EGM_19002 – Heterogeneous nuclear ribonucleoprotein H2, Macaca fascicularis

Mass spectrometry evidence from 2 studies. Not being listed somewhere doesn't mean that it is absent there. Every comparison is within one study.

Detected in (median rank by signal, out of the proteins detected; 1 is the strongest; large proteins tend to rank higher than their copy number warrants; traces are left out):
* liver  #1300 of 4300 (1 study)
* cerebral cortex  #1500 of 5300 (1 study)
* spinal cord  #2000 of 5200 (1 study)